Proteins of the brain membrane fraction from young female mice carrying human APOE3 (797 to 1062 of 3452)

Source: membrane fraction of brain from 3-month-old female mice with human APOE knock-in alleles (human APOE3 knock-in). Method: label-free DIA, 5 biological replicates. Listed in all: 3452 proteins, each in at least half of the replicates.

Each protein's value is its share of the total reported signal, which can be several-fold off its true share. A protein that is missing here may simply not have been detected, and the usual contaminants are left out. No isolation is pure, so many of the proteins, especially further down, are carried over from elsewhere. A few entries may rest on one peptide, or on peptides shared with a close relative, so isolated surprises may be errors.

Cortactin-binding protein 2 (Cttnbp2) [B9EJA2]: 0.018%; Methylmalonate-semialdehyde/malonate-semialdehyde dehydrogenase [acylating], mitochondrial (Aldh6a1) [Q9EQ20]: 0.018%; ATP-dependent RNA helicase A (Dhx9) [O70133]: 0.018%; Large ribosomal subunit protein uL10 (Rplp0) [P14869]: 0.018%; Protein disulfide-isomerase A6 (Pdia6) [Q922R8]: 0.018%; Glycerol-3-phosphate dehydrogenase [NAD(+)], cytoplasmic (Gpd1) [P13707]: 0.018%; Ras-related C3 botulinum toxin substrate 3 (Rac3) [P60764]: 0.018%; MICOS complex subunit Mic25 (Chchd6) [Q91VN4]: 0.018%; Microtubule-associated protein 1 light chain 3 alpha (Map1lc3a) [Q91VR7]: 0.018%; Cytoplasmic dynein 1 intermediate chain 1 (Dync1i1) [O88485]: 0.018%; CYFIP-related Rac1 interactor B (Cyrib) [Q921M7]: 0.018%; Gamma-adducin (Add3) [Q9QYB5]: 0.018%; Phosphatidylinositol-3-phosphatase SAC1 (Sacm1l) [Q9EP69]: 0.018%; ADP-ribosylation factor 6 (Arf6) [P62331]: 0.017%; ATPase GET3 (Get3) [O54984]: 0.017%; Hepatoma-derived growth factor-related protein 3 (Hdgfl3) [Q9JMG7]: 0.017%; Annexin A7 (Anxa7) [Q07076]: 0.017%; IQ motif and SEC7 domain-containing protein 2 (Iqsec2) [Q5DU25]: 0.017%; Synaptotagmin-7 (Syt7) [Q9R0N7]: 0.017%.
Profilin-1 (Pfn1) [P62962]: 0.017%; Mitochondrial fission process protein 1 (Mtfp1) [Q9CRB8]: 0.017%; Large ribosomal subunit protein eL15 (Rpl15) [Q9CZM2]: 0.017%; Large ribosomal subunit protein uL23 (Rpl23a) [P62751]: 0.017%; Protein disulfide-isomerase (P4hb) [P09103]: 0.017%; Ankyrin-1 (Ank1) [Q02357]: 0.017%; KH domain-containing, RNA-binding, signal transduction-associated protein 1 (Khdrbs1) [Q60749]: 0.017%; ADP-ribosylation factor 4 (Arf4) [P61750]: 0.017%; Actin-binding LIM protein 2 (Ablim2) [Q8BL65]: 0.017%; Pyrroline-5-carboxylate reductase 2 (Pycr2) [Q922Q4]: 0.017%; Neuroligin-3 (Nlgn3) [Q8BYM5]: 0.017%; Laminin subunit beta-2 (Lamb2) [Q61292]: 0.017%; Electron transfer flavoprotein-ubiquinone oxidoreductase, mitochondrial (Etfdh) [Q921G7]: 0.017%; Very-long-chain 3-oxoacyl-CoA reductase (Hsd17b12) [O70503]: 0.017%; Protein phosphatase 1 regulatory subunit 1B (Ppp1r1b) [Q60829]: 0.017%; Catechol O-methyltransferase domain-containing protein 1 (Comtd1) [Q8BIG7]: 0.017%; C-terminal-binding protein 1 (Ctbp1) [O88712]: 0.017%; Heterogeneous nuclear ribonucleoprotein A/B (Hnrnpab) [Q99020]: 0.017%; Chondroitin sulfate proteoglycan 5 (Cspg5) [Q71M36]: 0.017%.
Cytohesin-2 (Cyth2) [P63034]: 0.017%; Microtubule-associated protein RP/EB family member 3 (Mapre3) [Q6PER3]: 0.017%; Probable ATP-dependent RNA helicase DDX17 (Ddx17) [Q501J6]: 0.017%; Regulator of microtubule dynamics protein 3 (Rmdn3) [Q3UJU9]: 0.017%; Latexin (Lxn) [P70202]: 0.017%; Leucine-rich repeat and immunoglobulin-like domain-containing nogo receptor-interacting protein 1 (Lingo1) [Q9D1T0]: 0.017%; CAP-Gly domain-containing linker protein 2 (Clip2) [Q9Z0H8]: 0.017%; Gephyrin (Gphn) [Q8BUV3]: 0.017%; Small ribosomal subunit protein uS12 (Rps23) [P62267]: 0.017%; Arf-GAP with SH3 domain, ANK repeat and PH domain-containing protein 2 (Asap2) [Q7SIG6]: 0.017%; T-complex protein 1 subunit alpha (Tcp1) [P11983]: 0.017%; Guanine nucleotide-binding protein subunit beta-5 (Gnb5) [P62881]: 0.017%; Protein lin-7 homolog A (Lin7a) [Q8JZS0]: 0.016%; Phosphoserine aminotransferase (Psat1) [Q99K85]: 0.016%; CLIP-associating protein 2 (Clasp2) [Q8BRT1]: 0.016%; Cytoplasmic dynein 1 light intermediate chain 1 (Dync1li1) [Q8R1Q8]: 0.016%; ATP synthase F(1) complex subunit delta, mitochondrial (Atp5f1d) [Q9D3D9]: 0.016%; Synaptotagmin-12 (Syt12) [Q920N7]: 0.016%; N-acylneuraminate cytidylyltransferase (Cmas) [Q99KK2]: 0.016%.
NADPH--cytochrome P450 reductase (Por) [P37040]: 0.016%; Metaxin-2 (Mtx2) [O88441]: 0.016%; Peroxisomal multifunctional enzyme type 2 (Hsd17b4) [P51660]: 0.016%; Contactin-2 (Cntn2) [Q61330]: 0.016%; Large ribosomal subunit protein uL14 (Rpl23) [P62830]: 0.016%; Mitochondrial glutamate carrier 2 (Slc25a18) [Q9DB41]: 0.016%; Fascin (Fscn1) [Q61553]: 0.016%; Very-long-chain enoyl-CoA reductase (Tecr) [Q9CY27]: 0.016%; N(G),N(G)-dimethylarginine dimethylaminohydrolase 1 (Ddah1) [Q9CWS0]: 0.016%; Hexokinase HKDC1 (Hkdc1) [Q91W97]: 0.016%; Radixin (Rdx) [P26043]: 0.016%; ATP-sensitive inward rectifier potassium channel 10 (Kcnj10) [Q9JM63]: 0.016%; Dual specificity mitogen-activated protein kinase kinase 1 (Map2k1) [P31938]: 0.016%; Lactoylglutathione lyase (Glo1) [Q9CPU0]: 0.016%; Amine oxidase [flavin-containing] B (Maob) [Q8BW75]: 0.016%; Calretinin (Calb2) [Q08331]: 0.016%; RNA-binding protein 14 (Rbm14) [Q8C2Q3]: 0.016%; Stomatin-like protein 2, mitochondrial (Stoml2) [Q99JB2]: 0.016%; Neuronal cell adhesion molecule (Nrcam) [Q810U4]: 0.016%.
2,4-dienoyl-CoA reductase [(3E)-enoyl-CoA-producing], mitochondrial (Decr1) [Q9CQ62]: 0.016%; Erlin-2 (Erlin2) [Q8BFZ9]: 0.016%; Large ribosomal subunit protein eL19 (Rpl19) [P84099]: 0.016%; Histone H3.2 (H3c2) [P84228]: 0.016%; Alpha-ketoglutarate dehydrogenase component 4 (Kgd4) [Q9CQX8]: 0.016%; Traf2 and NCK-interacting protein kinase (Tnik) [P83510]: 0.016%; Phosphatidylinositol 4-kinase alpha (Pi4ka) [E9Q3L2]: 0.016%; Alpha/beta hydrolase domain-containing protein 17B (Abhd17b) [Q7M759]: 0.016%; Small ribosomal subunit protein uS8 (Rps15a) [P62245]: 0.016%; Guanine nucleotide-binding protein G(I)/G(S)/G(O) subunit gamma-12 (Gng12) [Q9DAS9]: 0.015%; Mitogen-activated protein kinase 1 (Mapk1) [P63085]: 0.015%; Ubiquitin-conjugating enzyme E2 variant 2 (Ube2v2) [Q9D2M8]: 0.015%; Destrin (Dstn) [Q9R0P5]: 0.015%; Mitochondrial import inner membrane translocase subunit TIM50 (Timm50) [Q9D880]: 0.015%; Sodium-coupled neutral amino acid transporter 3 (Slc38a3) [Q9DCP2]: 0.015%; Neurocan core protein (Ncan) [P55066]: 0.015%; Mitochondrial amidoxime reducing component 2 (Mtarc2) [Q922Q1]: 0.015%; 3-ketoacyl-CoA thiolase, mitochondrial (Acaa2) [Q8BWT1]: 0.015%; Rab GDP dissociation inhibitor beta (Gdi2) [Q61598]: 0.015%.
Large ribosomal subunit protein uL6 (Rpl9) [P51410]: 0.015%; Far upstream element-binding protein 2 (Khsrp) [Q3U0V1]: 0.015%; Carbonic anhydrase 4 (Ca4) [Q64444]: 0.015%; Neurexin-3 (Nrxn3) [Q6P9K9]: 0.015%; Sodium-driven chloride bicarbonate exchanger (Slc4a10) [Q5DTL9]: 0.015%; Large ribosomal subunit protein uL13 (Rpl13a) [P19253]: 0.015%; Noelin (Olfm1) [O88998]: 0.015%; Transmembrane emp24 domain-containing protein 10 (Tmed10) [Q9D1D4]: 0.015%; Mitochondrial import receptor subunit TOM22 homolog (Tomm22) [Q9CPQ3]: 0.015%; Protein phosphatase 1 regulatory subunit 12A (Ppp1r12a) [Q9DBR7]: 0.015%; Neutral cholesterol ester hydrolase 1 (Nceh1) [Q8BLF1]: 0.015%; V-type proton ATPase subunit G 1 (Atp6v1g1) [Q9CR51]: 0.015%; Optic atrophy 3 protein homolog (Opa3) [Q505D7]: 0.015%; ATP synthase F(1) complex subunit epsilon, mitochondrial (Atp5f1e) [P56382]: 0.015%; Fatty acid CoA ligase Acsl3 (Acsl3) [Q9CZW4]: 0.015%; Gamma-aminobutyric acid receptor subunit gamma-2 (Gabrg2) [P22723]: 0.015%; FUN14 domain-containing protein 2 (Fundc2) [Q9D6K8]: 0.015%; Vesicle-trafficking protein SEC22b (Sec22b) [O08547]: 0.015%; Nucleolin (Ncl) [P09405]: 0.015%.
OCIA domain-containing protein 1 (Ociad1) [Q9CRD0]: 0.015%; Neuronal calcium sensor 1 (Ncs1) [Q8BNY6]: 0.015%; Adenylyl cyclase-associated protein 2 (Cap2) [Q9CYT6]: 0.015%; Acyl-coenzyme A thioesterase 13 (Acot13) [Q9CQR4]: 0.015%; General vesicular transport factor p115 (Uso1) [Q9Z1Z0]: 0.015%; Protein NDRG3 (Ndrg3) [Q9QYF9]: 0.015%; Voltage-gated potassium channel KCNC3 (Kcnc3) [Q63959]: 0.015%; Liprin-alpha-3 (Ppfia3) [P60469]: 0.015%; Large ribosomal subunit protein uL18 (Rpl5) [P47962]: 0.015%; Voltage-dependent calcium channel subunit alpha-2/delta-2 (Cacna2d2) [Q6PHS9]: 0.015%; Surfeit locus protein 4 (Surf4) [Q64310]: 0.015%, seen in 3 of 5; 3-ketoacyl-CoA thiolase A, peroxisomal (Acaa1a) [Q921H8]: 0.015%; WD repeat-containing protein 7 (Wdr7) [Q920I9]: 0.015%; Ras-related protein Rab-5C (Rab5c) [P35278]: 0.015%; Hsc70-interacting protein (St13) [Q99L47]: 0.015%; Protein PALS2 (Pals2) [Q9JLB0]: 0.015%; Programmed cell death protein 6 (Pdcd6) [P12815]: 0.015%; Junction plakoglobin (Jup) [Q02257]: 0.015%; Toll-interacting protein (Tollip) [Q9QZ06]: 0.015%.
Phosphatase and actin regulator 1 (Phactr1) [Q2M3X8]: 0.015%; SH3 and multiple ankyrin repeat domains protein 1 (Shank1) [D3YZU1]: 0.015%; Dynactin subunit 1 (Dctn1) [O08788]: 0.015%; Cytochrome b (Mt-Cyb) [P00158]: 0.015%; 2-iminobutanoate/2-iminopropanoate deaminase (Rida) [P52760]: 0.015%; Unconventional myosin-Id (Myo1d) [Q5SYD0]: 0.015%; Excitatory amino acid transporter 4 (Slc1a6) [O35544]: 0.015%; Adenylyl cyclase-associated protein 1 (Cap1) [P40124]: 0.015%; Mitogen-activated protein kinase 10 (Mapk10) [Q61831]: 0.015%; Endoplasmic reticulum resident protein 29 (Erp29) [P57759]: 0.015%; Desmin (Des) [P31001]: 0.015%; Metabotropic glutamate receptor 5 (Grm5) [Q3UVX5]: 0.014%; Metaxin-1 (Mtx1) [P47802]: 0.014%; Serine/threonine-protein phosphatase 2A 55 kDa regulatory subunit B alpha isoform (Ppp2r2a) [Q6P1F6]: 0.014%; cAMP-dependent protein kinase type II-alpha regulatory subunit (Prkar2a) [P12367]: 0.014%; Small ribosomal subunit protein eS4 (Rps4x) [P62702]: 0.014%; Proto-oncogene tyrosine-protein kinase Src (Src) [P05480]: 0.014%; Mitochondrial pyruvate carrier 2 (Mpc2) [Q9D023]: 0.014%; Putative adenosylhomocysteinase 3 (Ahcyl2) [Q68FL4]: 0.014%.
Epidermal growth factor receptor substrate 15-like 1 (Eps15l1) [Q60902]: 0.014%; TOM1-like protein 2 (Tom1l2) [Q5SRX1]: 0.014%; NADH dehydrogenase [ubiquinone] iron-sulfur protein 5 (Ndufs5) [Q99LY9]: 0.014%; Protein EFR3 homolog B (Efr3b) [Q6ZQ18]: 0.014%; Syntaxin-binding protein 5 (Stxbp5) [Q8K400]: 0.014%; Adenylate kinase 4, mitochondrial (Ak4) [Q9WUR9]: 0.014%; Ferrochelatase, mitochondrial (Fech) [P22315]: 0.014%; Nuclease EXOG, mitochondrial (Exog) [Q8C163]: 0.014%; Isoleucine--tRNA ligase, mitochondrial (Iars2) [Q8BIJ6]: 0.014%; Tubulin alpha-8 chain (Tuba8) [Q9JJZ2]: 0.014%; Peptidyl-prolyl cis-trans isomerase FKBP8 (Fkbp8) [O35465]: 0.014%; 5'-3' exonuclease PLD3 (Pld3) [O35405]: 0.014%; BBSome complex member BBS1 (Bbs1) [Q3V3N7]: 0.014%, seen in 3 of 5; Cathepsin D (Ctsd) [P18242]: 0.014%; Protein shisa-4 (Shisa4) [Q8CA71]: 0.014%, seen in 4 of 5; Mitochondrial fission 1 protein (Fis1) [Q9CQ92]: 0.014%; LIM zinc-binding domain-containing Nebulette (Nebl) [Q9DC07]: 0.014%; Acyl-CoA-binding protein (Dbi) [P31786]: 0.014%; Mitochondrial import receptor subunit TOM40 homolog (Tomm40) [Q9QYA2]: 0.014%.
Inositol monophosphatase 1 (Impa1) [O55023]: 0.014%; DOMON domain-containing protein FRRS1L (Frrs1l) [B1AXV0]: 0.014%; DnaJ homolog subfamily A member 2 (Dnaja2) [Q9QYJ0]: 0.014%; GTP-binding nuclear protein Ran (Ran) [P62827]: 0.014%; Tropomodulin-3 (Tmod3) [Q9JHJ0]: 0.014%; Protein LYRIC (Mtdh) [Q80WJ7]: 0.014%; Sorting nexin-3 (Snx3) [O70492]: 0.014%; EF-hand domain-containing protein D2 (Efhd2) [Q9D8Y0]: 0.014%; Apical junction component 1 homolog (Ajm1) [A2AJA9]: 0.014%; Phytanoyl-CoA hydroxylase-interacting protein (Phyhip) [Q8K0S0]: 0.014%; Sodium- and chloride-dependent glycine transporter 1 (Slc6a9) [P28571]: 0.014%; GTP-binding protein Di-Ras2 (Diras2) [Q5PR73]: 0.014%; Receptor-type tyrosine-protein phosphatase alpha (Ptpra) [P18052]: 0.014%; Ubiquitin-like FUBI-ribosomal protein eS30 fusion protein (Fau) [P62862]: 0.014%; Dolichyl-diphosphooligosaccharide--protein glycosyltransferase 48 kDa subunit (Ddost) [O54734]: 0.014%; Isoaspartyl peptidase/L-asparaginase (Asrgl1) [Q8C0M9]: 0.014%; Vacuolar protein sorting-associated protein 26B (Vps26b) [Q8C0E2]: 0.014%; Alanine--tRNA ligase, cytoplasmic (Aars1) [Q8BGQ7]: 0.014%; Monoglyceride lipase (Mgll) [O35678]: 0.014%.
Small nuclear ribonucleoprotein-associated protein B (Snrpb) [P27048]: 0.013%; Glyoxylate reductase/hydroxypyruvate reductase (Grhpr) [Q91Z53]: 0.013%; Cell cycle control protein 50A (Tmem30a) [Q8VEK0]: 0.013%; Cyclin-Y (Ccny) [Q8BGU5]: 0.013%; Voltage-dependent L-type calcium channel subunit beta-4 (Cacnb4) [Q8R0S4]: 0.013%; Small nuclear ribonucleoprotein Sm D2 (Snrpd2) [P62317]: 0.013%; Tyrosine-protein phosphatase non-receptor type 5 (Ptpn5) [P54830]: 0.013%; Ras-related protein Rab-8B (Rab8b) [P61028]: 0.013%; Proteasome subunit beta type-1 (Psmb1) [O09061]: 0.013%; Heterogeneous nuclear ribonucleoprotein H (Hnrnph1) [O35737]: 0.013%; CYFIP-related Rac1 interactor A (Cyria) [Q8BHZ0]: 0.013%; Leucine-rich repeat-containing protein 7 (Lrrc7) [Q80TE7]: 0.013%; Mitochondrial fission factor (Mff) [Q6PCP5]: 0.013%; Dihydropyrimidinase-related protein 5 (Dpysl5) [Q9EQF6]: 0.013%; Thioredoxin-related transmembrane protein 4 (Tmx4) [Q8C0L0]: 0.013%; Acyl-coenzyme A thioesterase THEM4 (Them4) [Q3UUI3]: 0.013%; Contactin-associated protein-like 2 (Cntnap2) [Q9CPW0]: 0.013%; Transmembrane protein 126A (Tmem126a) [Q9D8Y1]: 0.013%; Protein-L-isoaspartate(D-aspartate) O-methyltransferase (Pcmt1) [P23506]: 0.013%.
CUGBP Elav-like family member 2 (Celf2) [Q9Z0H4]: 0.013%; Heat shock 70 kDa protein 1A (Hspa1a) [Q61696]: 0.013%; Sickle tail protein (Skt) [A2AQ25]: 0.013%; G-protein coupled receptor family C group 5 member B (Gprc5b) [Q923Z0]: 0.013%; Thioredoxin-related transmembrane protein 2 (Tmx2) [Q9D710]: 0.013%; Leucine-rich repeat-containing protein 57 (Lrrc57) [Q9D1G5]: 0.013%; Tricarboxylate transport protein, mitochondrial (Slc25a1) [Q8JZU2]: 0.013%; Protein unc-13 homolog A (Unc13a) [Q4KUS2]: 0.013%; Ferritin heavy chain (Fth1) [P09528]: 0.013%; Diacylglycerol kinase beta (Dgkb) [Q6NS52]: 0.013%; Gamma-aminobutyric acid receptor subunit beta-3 (Gabrb3) [P63080]: 0.013%; Disks large-associated protein 3 (Dlgap3) [Q6PFD5]: 0.013%; Proteasome subunit alpha type-7 (Psma7) [Q9Z2U0]: 0.013%; F-box only protein 41 (Fbxo41) [Q6NS60]: 0.013%; Complex I assembly factor ACAD9, mitochondrial (Acad9) [Q8JZN5]: 0.013%; RNA-binding protein EWS (Ewsr1) [Q61545]: 0.013%; Eukaryotic initiation factor 4A-III (Eif4a3) [Q91VC3]: 0.013%; Numb-like protein (Numbl) [O08919]: 0.013%; Sodium channel protein type 2 subunit alpha (Scn2a) [B1AWN6]: 0.013%.
Ribonuclease H2 subunit A (Rnaseh2a) [Q9CWY8]: 0.013%; Vacuolar protein sorting-associated protein 18 homolog (Vps18) [Q8R307]: 0.013%; Fatty acid synthase (Fasn) [P19096]: 0.013%; TNF receptor-associated factor 3 (Traf3) [Q60803]: 0.013%; Homer protein homolog 3 (Homer3) [Q99JP6]: 0.013%; Prosaposin receptor GPR37 (Gpr37) [Q9QY42]: 0.013%; Glutamate receptor ionotropic, delta-2 (Grid2) [Q61625]: 0.013%; AP-3 complex subunit beta-2 (Ap3b2) [Q9JME5]: 0.013%; U2 small nuclear ribonucleoprotein A' (Snrpa1) [P57784]: 0.013%; NADH dehydrogenase [ubiquinone] 1 alpha subcomplex assembly factor 2 (Ndufaf2) [Q59J78]: 0.013%; Glycogen synthase kinase-3 beta (Gsk3b) [Q9WV60]: 0.013%; Oxaloacetate tautomerase Fahd2a, mitochondrial (Fahd2a) [Q3TC72]: 0.013%; Peripheral plasma membrane protein CASK (Cask) [O70589]: 0.013%; Mitochondrial import inner membrane translocase subunit Tim22 (Timm22) [Q9CQ85]: 0.013%; Large ribosomal subunit protein eL36 (Rpl36) [P47964]: 0.013%, seen in 3 of 5; Glyoxalase domain-containing protein 4 (Glod4) [Q9CPV4]: 0.013%; Hypoxia up-regulated protein 1 (Hyou1) [Q9JKR6]: 0.013%; ATP-citrate synthase (Acly) [Q91V92]: 0.013%; Polypyrimidine tract-binding protein 2 (Ptbp2) [Q91Z31]: 0.013%.
Serine hydrolase BPHL (Bphl) [Q8R164]: 0.013%; Paraspeckle component 1 (Pspc1) [Q8R326]: 0.013%; Gamma-aminobutyric acid receptor subunit alpha-1 (Gabra1) [P62812]: 0.013%; Phosphatidylinositol 4-phosphate 5-kinase type-1 gamma (Pip5k1c) [O70161]: 0.013%; Glutathione S-transferase Mu 5 (Gstm5) [P48774]: 0.013%; Sterol carrier protein 2 (Scp2) [P32020]: 0.013%; Alpha-tubulin N-acetyltransferase 1 (Atat1) [Q8K341]: 0.013%; Calcium/calmodulin-dependent protein kinase type 1D (Camk1d) [Q8BW96]: 0.013%; Heat shock protein 105 kDa (Hsph1) [Q61699]: 0.013%; Actin-related protein 2/3 complex subunit 5 (Arpc5) [Q9CPW4]: 0.013%; Actin-binding protein WASF1 (Wasf1) [Q8R5H6]: 0.013%; ADP-ribosylation factor GTPase-activating protein 1 (Arfgap1) [Q9EPJ9]: 0.013%; Dolichyl-diphosphooligosaccharide--protein glycosyltransferase subunit 2 (Rpn2) [Q9DBG6]: 0.013%; NADH dehydrogenase [ubiquinone] 1 alpha subcomplex subunit 3 (Ndufa3) [Q9CQ91]: 0.013%; Peptidyl-prolyl cis-trans isomerase FKBP4 (Fkbp4) [P30416]: 0.013%; Receptor-type tyrosine-protein phosphatase S (Ptprs) [B0V2N1]: 0.013%; 55 kDa erythrocyte membrane protein (Mpp1) [P70290]: 0.012%; Sarcoplasmic/endoplasmic reticulum calcium ATPase 1 (Atp2a1) [Q8R429]: 0.012%; UMP-CMP kinase (Cmpk1) [Q9DBP5]: 0.012%.